**Sus scrofa THBS2 (Thrombospondin 2)**

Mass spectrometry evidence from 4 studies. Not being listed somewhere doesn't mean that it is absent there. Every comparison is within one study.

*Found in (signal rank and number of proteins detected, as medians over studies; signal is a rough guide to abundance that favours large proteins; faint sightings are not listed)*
- articular cartilage	#100 of 520 (1 study)
- cerebrospinal fluid	#480 of 740 (1 study)
- granulosa cells	#1600 of 3100 (1 study)
- longissimus dorsi muscle	#3000 of 5100 (1 study)